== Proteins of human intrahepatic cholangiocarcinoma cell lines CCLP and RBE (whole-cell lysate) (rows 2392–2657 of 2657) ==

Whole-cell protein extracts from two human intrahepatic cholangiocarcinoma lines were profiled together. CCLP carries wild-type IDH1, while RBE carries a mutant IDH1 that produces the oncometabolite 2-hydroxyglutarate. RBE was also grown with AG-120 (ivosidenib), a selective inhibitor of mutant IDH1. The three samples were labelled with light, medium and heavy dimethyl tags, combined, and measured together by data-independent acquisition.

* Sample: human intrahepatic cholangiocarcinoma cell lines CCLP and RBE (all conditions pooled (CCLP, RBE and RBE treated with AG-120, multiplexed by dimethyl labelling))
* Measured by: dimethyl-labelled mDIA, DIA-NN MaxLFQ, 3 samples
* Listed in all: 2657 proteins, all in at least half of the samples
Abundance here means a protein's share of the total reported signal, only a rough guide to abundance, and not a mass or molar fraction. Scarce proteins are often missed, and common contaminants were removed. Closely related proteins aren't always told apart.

2392. Cyclic AMP-responsive element-binding protein 1 (CREB1) | 43 ppm
2393. 5'-nucleotidase domain-containing protein 3 (NT5DC3) | 43 ppm
2394. Isoamyl acetate-hydrolyzing esterase 1 homolog (IAH1) | 43 ppm
2395. pre-mRNA 3' end processing protein WDR33 (WDR33) | 43 ppm
2396. Phosphatidylinositol 4-phosphate 3-kinase C2 domain-containing subunit alpha (PIK3C2A) | 42 ppm, seen in 2 of 3
2397. RNA-binding protein FXR2 (FXR2) | 42 ppm
2398. Rab GTPase-activating protein 1 (RABGAP1) | 42 ppm
2399. Protein BRICK1 (BRK1) | 42 ppm, seen in 2 of 3
2400. Hepatocyte growth factor receptor (MET) | 42 ppm
2401. Spermidine synthase (SRM) | 42 ppm
2402. Smad nuclear-interacting protein 1 (SNIP1) | 42 ppm
2403. Exosome complex component 10 (EXOSC10) | 42 ppm
2404. Trans-3-hydroxy-L-proline dehydratase (L3HYPDH) | 42 ppm
2405. 3-ketoacyl-CoA thiolase, peroxisomal (ACAA1) | 42 ppm
2406. L-xylulose reductase (DCXR) | 41 ppm
2407. Complex I assembly factor ACAD9, mitochondrial (ACAD9) | 41 ppm
2408. Probable ATP-dependent RNA helicase DDX10 (DDX10) | 41 ppm, seen in 2 of 3
2409. Copper homeostasis protein cutC homolog (CUTC) | 41 ppm
2410. Mitochondrial inner membrane protein OXA1L (OXA1L) | 41 ppm, seen in 2 of 3
2411. PH-interacting protein (PHIP) | 41 ppm
2412. U3 small nucleolar ribonucleoprotein protein MPP10 (MPHOSPH10) | 41 ppm
2413. Transcriptional coactivator YAP1 (YAP1) | 40 ppm
2414. Transcriptional regulator QRICH1 (QRICH1) | 40 ppm
2415. Pre-mRNA-splicing factor ATP-dependent RNA helicase DHX16 (DHX16) | 40 ppm
2416. Hexokinase-2 (HK2) | 40 ppm
2417. Phosphatidylinositol 4-kinase type 2-alpha (PI4K2A) | 40 ppm
2418. Guanine nucleotide-exchange factor SEC12 (PREB) | 40 ppm
2419. CAAX prenyl protease 1 homolog (ZMPSTE24) | 40 ppm
2420. Replication factor C subunit 5 (RFC5) | 40 ppm
2421. Large ribosomal subunit protein mL37 (MRPL37) | 40 ppm
2422. La-related protein 7 (LARP7) | 40 ppm
2423. Erbin (ERBIN) | 40 ppm
2424. E3 ubiquitin-protein ligase ARIH2 (ARIH2) | 40 ppm
2425. Armadillo repeat-containing protein 8 (ARMC8) | 40 ppm, seen in 2 of 3
2426. E3 UFM1-protein ligase 1 (UFL1) | 40 ppm
2427. Chaperone Ric-8A (RIC8A) | 40 ppm
2428. YLP motif-containing protein 1 (YLPM1) | 40 ppm
2429. TOX high mobility group box family member 4 (TOX4) | 40 ppm
2430. Copper chaperone for superoxide dismutase (CCS) | 39 ppm
2431. Integrin-linked kinase-associated serine/threonine phosphatase 2C (ILKAP) | 39 ppm
2432. Developmentally-regulated GTP-binding protein 2 (DRG2) | 39 ppm
2433. PDZ and LIM domain protein 5 (PDLIM5) | 39 ppm
2434. E3 ubiquitin-protein ligase BRE1B (RNF40) | 39 ppm
2435. Integrator complex subunit 13 (INTS13) | 39 ppm, seen in 2 of 3
2436. Nuclear pore complex protein Nup50 (NUP50) | 39 ppm
2437. Trans-Golgi network integral membrane protein 2 (TGOLN2) | 39 ppm
2438. Tyrosine-protein phosphatase non-receptor type 12 (PTPN12) | 38 ppm
2439. Pyridoxine-5'-phosphate oxidase (PNPO) | 38 ppm
2440. CD99 antigen (CD99) | 38 ppm
2441. CCAAT/enhancer-binding protein zeta (CEBPZ) | 38 ppm, seen in 2 of 3
2442. Mitochondrial import receptor subunit TOM7 homolog (TOMM7) | 38 ppm
2443. Melanoma inhibitory activity protein 2 (MIA2) | 38 ppm
2444. SWI/SNF complex subunit SMARCC1 (SMARCC1) | 38 ppm
2445. Mitochondrial import inner membrane translocase subunit TIM14 (DNAJC19) | 38 ppm, seen in 2 of 3
2446. Periodic tryptophan protein 2 homolog (PWP2) | 38 ppm
2447. 7SK snRNA methylphosphate capping enzyme (MEPCE) | 38 ppm, seen in 2 of 3
2448. ATPase family gene 2 protein homolog A (AFG2A) | 38 ppm, seen in 2 of 3
2449. Gamma-tubulin complex component 3 (TUBGCP3) | 38 ppm
2450. Xaa-Pro dipeptidase (PEPD) | 38 ppm
2451. Cyclin-G-associated kinase (GAK) | 38 ppm, seen in 2 of 3
2452. Protein ELYS (AHCTF1) | 38 ppm
2453. DNA polymerase delta catalytic subunit (POLD1) | 37 ppm
2454. D-glutamate cyclase, mitochondrial (DGLUCY) | 37 ppm, seen in 2 of 3
2455. Intraflagellar transport protein 27 homolog (IFT27) | 37 ppm
2456. Metaxin-2 (MTX2) | 37 ppm
2457. Cleavage stimulation factor subunit 1 (CSTF1) | 37 ppm
2458. Multiple inositol polyphosphate phosphatase 1 (MINPP1) | 37 ppm
2459. Inactive tyrosine-protein kinase 7 (PTK7) | 37 ppm
2460. M-phase phosphoprotein 8 (MPHOSPH8) | 37 ppm
2461. Coilin (COIL) | 37 ppm
2462. Syntaxin-12 (STX12) | 37 ppm
2463. Golgin subfamily A member 3 (GOLGA3) | 37 ppm
2464. Exosome complex component RRP4 (EXOSC2) | 37 ppm
2465. Protein LSM14 homolog A (LSM14A) | 36 ppm
2466. Chloride intracellular channel protein 4 (CLIC4) | 36 ppm
2467. U3 small nucleolar RNA-associated protein 25 homolog (UTP25) | 36 ppm
2468. UBX domain-containing protein 4 (UBXN4) | 36 ppm
2469. Mannose-1-phosphate guanylyltransferase regulatory subunit alpha (GMPPA) | 36 ppm
2470. AN1-type zinc finger protein 5 (ZFAND5) | 36 ppm, seen in 2 of 3
2471. Arf-GAP with Rho-GAP domain, ANK repeat and PH domain-containing protein 1 (ARAP1) | 36 ppm
2472. Nuclear RNA export factor 1 (NXF1) | 36 ppm
2473. Iron-sulfur cluster assembly factor IBA57, mitochondrial (IBA57) | 36 ppm
2474. Peroxisomal bifunctional enzyme (EHHADH) | 35 ppm
2475. Retinoblastoma-associated protein (RB1) | 35 ppm, seen in 2 of 3
2476. Serine/threonine-protein phosphatase 1 regulatory subunit 10 (PPP1R10) | 35 ppm
2477. Cleavage and polyadenylation specificity factor subunit 3 (CPSF3) | 35 ppm
2478. Pericentriolar material 1 protein (PCM1) | 35 ppm
2479. Lethal(2) giant larvae protein homolog 1 (LLGL1) | 35 ppm
2480. Dehydrogenase/reductase SDR family member 6 (BDH2) | 35 ppm
2481. FAS-associated factor 1 (FAF1) | 35 ppm
2482. Hydroxyacylglutathione hydrolase, mitochondrial (HAGH) | 35 ppm
2483. Protein O-mannosyl-transferase TMTC3 (TMTC3) | 35 ppm, seen in 2 of 3
2484. SLAIN motif-containing protein 2 (SLAIN2) | 35 ppm
2485. Serum response factor-binding protein 1 (SRFBP1) | 35 ppm
2486. Synapse-associated protein 1 (SYAP1) | 35 ppm
2487. High mobility group nucleosome-binding domain-containing protein 4 (HMGN4) | 35 ppm, seen in 2 of 3
2488. V-type proton ATPase subunit F (ATP6V1F) | 34 ppm
2489. PDZ domain-containing protein GIPC1 (GIPC1) | 34 ppm
2490. Proteasome activator complex subunit 4 (PSME4) | 34 ppm
2491. Osteoclast-stimulating factor 1 (OSTF1) | 34 ppm
2492. Paired amphipathic helix protein Sin3a (SIN3A) | 34 ppm
2493. Rho guanine nucleotide exchange factor 40 (ARHGEF40) | 34 ppm
2494. Conserved oligomeric Golgi complex subunit 4 (COG4) | 34 ppm
2495. Protein NEDD1 (NEDD1) | 34 ppm
2496. Guanine nucleotide-binding protein-like 1 (GNL1) | 34 ppm
2497. CDKN2A-interacting protein (CDKN2AIP) | 33 ppm
2498. Arginine/serine-rich coiled-coil protein 2 (RSRC2) | 33 ppm
2499. Ras GTPase-activating protein nGAP (RASAL2) | 33 ppm
2500. Deoxynucleoside triphosphate triphosphohydrolase SAMHD1 (SAMHD1) | 33 ppm
2501. ATP-binding cassette sub-family C member 3 (ABCC3) | 33 ppm
2502. CLIP-associating protein 2 (CLASP2) | 33 ppm
2503. Melanoma-associated antigen D2 (MAGED2) | 33 ppm
2504. tRNA-splicing endonuclease subunit Sen54 (TSEN54) | 32 ppm, seen in 2 of 3
2505. Ras-related GTP-binding protein A (RRAGA) | 32 ppm, seen in 2 of 3
2506. Large ribosomal subunit protein uL15m (MRPL15) | 32 ppm
2507. E3 ubiquitin-protein ligase LRSAM1 (LRSAM1) | 32 ppm
2508. Nucleolar MIF4G domain-containing protein 1 (NOM1) | 32 ppm, seen in 2 of 3
2509. Serine/threonine-protein kinase TAO1 (TAOK1) | 32 ppm
2510. Protein Hook homolog 3 (HOOK3) | 32 ppm
2511. Poliovirus receptor (PVR) | 32 ppm
2512. Centrosomal protein of 131 kDa (CEP131) | 32 ppm, seen in 2 of 3
2513. Unconventional myosin-Ie (MYO1E) | 32 ppm
2514. Nuclear pore glycoprotein p62 (NUP62) | 31 ppm
2515. DNA damage-binding protein 2 (DDB2) | 31 ppm
2516. Integrator complex subunit 5 (INTS5) | 31 ppm
2517. Uveal autoantigen with coiled-coil domains and ankyrin repeats (UACA) | 31 ppm
2518. Transportin-2 (TNPO2) | 31 ppm
2519. Spliceosome-associated protein CWC15 homolog (CWC15) | 31 ppm
2520. Retinol dehydrogenase 13 (RDH13) | 31 ppm
2521. Mitochondrial inner membrane m-AAA protease component AFG3L2 (AFG3L2) | 31 ppm
2522. Protein strawberry notch homolog 1 (SBNO1) | 31 ppm
2523. Splicing factor 3B subunit 6 (SF3B6) | 31 ppm
2524. Phosphatidylinositol 4-kinase alpha (PI4KA) | 31 ppm
2525. Disintegrin and metalloproteinase domain-containing protein 9 (ADAM9) | 30 ppm
2526. Symplekin (SYMPK) | 30 ppm
2527. Nuclear receptor-binding protein (NRBP1) | 30 ppm
2528. Angio-associated migratory cell protein (AAMP) | 30 ppm
2529. Exocyst complex component 4 (EXOC4) | 30 ppm
2530. Tumor necrosis factor receptor type 1-associated DEATH domain protein (TRADD) | 30 ppm
2531. LanC-like protein 2 (LANCL2) | 30 ppm
2532. U3 small nucleolar RNA-associated protein 4 homolog (UTP4) | 29 ppm
2533. CCR4-NOT transcription complex subunit 2 (CNOT2) | 29 ppm
2534. CGG triplet repeat-binding protein 1 (CGGBP1) | 29 ppm, seen in 2 of 3
2535. Autophagy-related protein 9A (ATG9A) | 29 ppm, seen in 2 of 3
2536. Kin of IRRE-like protein 1 (KIRREL1) | 29 ppm
2537. Exocyst complex component 7 (EXOC7) | 29 ppm
2538. Triokinase/FMN cyclase (TKFC) | 29 ppm
2539. Pre-mRNA-splicing factor ATP-dependent RNA helicase PRP16 (DHX38) | 28 ppm, seen in 2 of 3
2540. mRNA-decapping enzyme 1B (DCP1B) | 28 ppm, seen in 2 of 3
2541. Major centromere autoantigen B (CENPB) | 28 ppm, seen in 2 of 3
2542. F-actin-uncapping protein LRRC16A (CARMIL1) | 28 ppm
2543. Clusterin (CLU) | 28 ppm
2544. ER membrane protein complex subunit 6 (EMC6) | 28 ppm, seen in 2 of 3
2545. Peroxisomal acyl-coenzyme A oxidase 1 (ACOX1) | 28 ppm
2546. KIF-binding protein (KIFBP) | 27 ppm
2547. Nucleolar complex protein 4 homolog (NOC4L) | 27 ppm
2548. Proteasome subunit beta type-8 (PSMB8) | 27 ppm
2549. Dedicator of cytokinesis protein 7 (DOCK7) | 27 ppm
2550. Peptidyl-prolyl cis-trans isomerase NIMA-interacting 1 (PIN1) | 27 ppm
2551. High mobility group protein HMGI-C (HMGA2) | 27 ppm
2552. Diphosphoinositol polyphosphate phosphohydrolase NUDT4B (NUDT4B/NUDT4) | 27 ppm
2553. Inositol hexakisphosphate and diphosphoinositol-pentakisphosphate kinase 2 (PPIP5K2) | 27 ppm, seen in 2 of 3
2554. Small ribosomal subunit protein bS16m (MRPS16) | 27 ppm
2555. Regulator of nonsense transcripts 2 (UPF2) | 27 ppm
2556. Sialidase-1 (NEU1) | 27 ppm
2557. Golgin subfamily A member 5 (GOLGA5) | 27 ppm
2558. Transcriptional repressor protein YY1 (YY1) | 27 ppm
2559. Centromere/kinetochore protein zw10 homolog (ZW10) | 26 ppm
2560. Regulation of nuclear pre-mRNA domain-containing protein 2 (RPRD2) | 26 ppm
2561. Signal recognition particle receptor subunit alpha (SRPRA) | 26 ppm, seen in 2 of 3
2562. Translation initiation factor IF-2, mitochondrial (MTIF2) | 26 ppm
2563. All-trans-retinol 13,14-reductase (RETSAT) | 26 ppm
2564. WD repeat and FYVE domain-containing protein 1 (WDFY1) | 26 ppm
2565. Carbonyl reductase [NADPH] 3 (CBR3) | 25 ppm
2566. Eukaryotic translation initiation factor 2D (EIF2D) | 25 ppm, seen in 2 of 3
2567. Regulator of G-protein signaling 10 (RGS10) | 25 ppm
2568. Long-chain-fatty-acid--CoA ligase 1 (ACSL1) | 25 ppm, seen in 2 of 3
2569. Zinc finger protein 512 (ZNF512) | 25 ppm
2570. Amyloid-beta precursor protein (APP) | 25 ppm
2571. Cystathionine beta-synthase (CBS) | 25 ppm
2572. E3 ubiquitin-protein ligase RNF25 (RNF25) | 25 ppm
2573. Abl interactor 2 (ABI2) | 25 ppm, seen in 2 of 3
2574. Chromosome alignment-maintaining phosphoprotein 1 (CHAMP1) | 25 ppm
2575. CDK-activating kinase assembly factor MAT1 (MNAT1) | 24 ppm
2576. Aldehyde dehydrogenase X, mitochondrial (ALDH1B1) | 24 ppm, seen in 2 of 3
2577. Ribosome quality control complex subunit TCF25 (TCF25) | 24 ppm
2578. ATP-dependent RNA helicase DDX50 (DDX50) | 24 ppm
2579. NADH dehydrogenase [ubiquinone] 1 alpha subcomplex subunit 7 (NDUFA7) | 24 ppm
2580. LIM domain only protein 7 (LMO7) | 23 ppm
2581. Serine--tRNA ligase, mitochondrial (SARS2) | 23 ppm
2582. TRPM8 channel-associated factor 1 (TCAF1) | 23 ppm
2583. COP9 signalosome complex subunit 7b (COPS7B) | 23 ppm
2584. Mediator of RNA polymerase II transcription subunit 20 (MED20) | 22 ppm
2585. Phosphatidylinositol-3-phosphatase SAC1 (SACM1L) | 22 ppm
2586. Periodic tryptophan protein 1 homolog (PWP1) | 22 ppm
2587. Probable E3 ubiquitin-protein ligase IRF2BPL (IRF2BPL) | 22 ppm
2588. Actin-histidine N-methyltransferase (SETD3) | 22 ppm
2589. Aladin (AAAS) | 22 ppm
2590. Mitochondrial potassium channel (CCDC51) | 22 ppm
2591. Spectrin beta chain, non-erythrocytic 2 (SPTBN2) | 21 ppm, seen in 2 of 3
2592. Density-regulated protein (DENR) | 21 ppm
2593. 26S proteasome non-ATPase regulatory subunit 10 (PSMD10) | 21 ppm
2594. Progranulin (GRN) | 21 ppm
2595. Nuclear inhibitor of protein phosphatase 1 (PPP1R8) | 21 ppm
2596. E3 ubiquitin-protein ligase HECTD3 (HECTD3) | 21 ppm
2597. Thymidylate synthase (TYMS) | 21 ppm
2598. Ras-related protein Rab-32 (RAB32) | 20 ppm, seen in 2 of 3
2599. Breast cancer anti-estrogen resistance protein 1 (BCAR1) | 20 ppm
2600. Kinetochore protein Spc24 (SPC24) | 20 ppm, seen in 2 of 3
2601. Beta-2-syntrophin (SNTB2) | 20 ppm
2602. Cullin-5 (CUL5) | 20 ppm
2603. Conserved oligomeric Golgi complex subunit 3 (COG3) | 20 ppm, seen in 2 of 3
2604. Phosphatidylglycerophosphatase and protein-tyrosine phosphatase 1 (PTPMT1) | 19 ppm
2605. RUN and FYVE domain-containing protein 1 (RUFY1) | 19 ppm
2606. Formin-like protein 2 (FMNL2) | 19 ppm
2607. Inner nuclear membrane protein Man1 (LEMD3) | 19 ppm
2608. Small ribosomal subunit protein uS2m (MRPS2) | 19 ppm, seen in 2 of 3
2609. Protein O-glucosyltransferase 3 (POGLUT3) | 19 ppm
2610. CDK5 regulatory subunit-associated protein 3 (CDK5RAP3) | 18 ppm
2611. Casein kinase I isoform epsilon (CSNK1E) | 18 ppm, seen in 2 of 3
2612. Geranylgeranyl pyrophosphate synthase (GGPS1) | 18 ppm, seen in 2 of 3
2613. RNA polymerase-associated protein LEO1 (LEO1) | 18 ppm, seen in 2 of 3
2614. Tensin-3 (TNS3) | 18 ppm
2615. Peptide deformylase, mitochondrial (PDF) | 18 ppm, seen in 2 of 3
2616. Glucosamine 6-phosphate N-acetyltransferase (GNPNAT1) | 18 ppm, seen in 2 of 3
2617. NF-kappa-B essential modulator (IKBKG) | 18 ppm, seen in 2 of 3
2618. Zinc finger CCHC domain-containing protein 3 (ZCCHC3) | 18 ppm, seen in 2 of 3
2619. Dehydrogenase/reductase SDR family member 7B (DHRS7B) | 18 ppm
2620. Epsin-1 (EPN1) | 18 ppm
2621. Cell cycle control protein 50A (TMEM30A) | 18 ppm
2622. DNA-directed RNA polymerase I subunit RPA43 (POLR1F) | 18 ppm, seen in 2 of 3
2623. Tubulin-specific chaperone E (TBCE) | 17 ppm
2624. E3 ubiquitin-protein ligase ZNF598 (ZNF598) | 17 ppm
2625. Forkhead box protein K1 (FOXK1) | 17 ppm
2626. Triple functional domain protein (TRIO) | 17 ppm
2627. Ribonuclease P protein subunit p25 (RPP25) | 16 ppm
2628. Protein transport protein Sec23B (SEC23B) | 16 ppm, seen in 2 of 3
2629. THO complex subunit 2 (THOC2) | 16 ppm, seen in 2 of 3
2630. Arf-GAP with GTPase, ANK repeat and PH domain-containing protein 3 (AGAP3) | 16 ppm, seen in 2 of 3
2631. DNA-directed RNA polymerase I subunit RPA49 (POLR1E) | 16 ppm, seen in 2 of 3
2632. Hexokinase HKDC1 (HKDC1) | 16 ppm, seen in 2 of 3
2633. TBC1 domain family member 15 (TBC1D15) | 15 ppm
2634. PAX-interacting protein 1 (PAXIP1) | 15 ppm, seen in 2 of 3
2635. Disintegrin and metalloproteinase domain-containing protein 17 (ADAM17) | 15 ppm, seen in 2 of 3
2636. 40-kDa huntingtin-associated protein (F8A1) | 15 ppm
2637. ATP-binding cassette sub-family F member 3 (ABCF3) | 14 ppm
2638. Chloride channel CLIC-like protein 1 (CLCC1) | 14 ppm, seen in 2 of 3
2639. Histone-lysine N-methyltransferase EHMT2 (EHMT2) | 13 ppm
2640. Proline-rich protein 36 (PRR36) | 13 ppm, seen in 2 of 3
2641. Galactosylgalactosylxylosylprotein 3-beta-glucuronosyltransferase 3 (B3GAT3) | 13 ppm, seen in 2 of 3
2642. Large ribosomal subunit protein bL9m (MRPL9) | 13 ppm, seen in 2 of 3
2643. Glycogen synthase kinase-3 alpha (GSK3A) | 13 ppm, seen in 2 of 3
2644. Integrin beta-3 (ITGB3) | 12 ppm, seen in 2 of 3
2645. RAB11-binding protein RELCH (RELCH) | 12 ppm, seen in 2 of 3
2646. Thymidine kinase, cytosolic (TK1) | 11 ppm
2647. Nucleoredoxin (NXN) | 10 ppm
2648. Protein CUSTOS (CUSTOS) | 10 ppm
2649. Coiled-coil and C2 domain-containing protein 1A (CC2D1A) | 9.6 ppm, seen in 2 of 3
2650. E3 ubiquitin-protein ligase TRIM56 (TRIM56) | 9.3 ppm
2651. Ceramide transfer protein (CERT1) | 9.2 ppm, seen in 2 of 3
2652. Histone-lysine N-methyltransferase EHMT1 (EHMT1) | 9 ppm
2653. Rho-associated protein kinase 1 (ROCK1) | 8.7 ppm
2654. E3 ubiquitin-protein ligase ZFP91 (ZFP91) | 8.6 ppm, seen in 2 of 3
2655. Serine/threonine-protein phosphatase 4 regulatory subunit 1 (PPP4R1) | 8.5 ppm, seen in 2 of 3
2656. Cleavage stimulation factor subunit 2 tau variant (CSTF2T) | 6.1 ppm
2657. Integrator complex subunit 7 (INTS7) | 1.7 ppm, seen in 2 of 3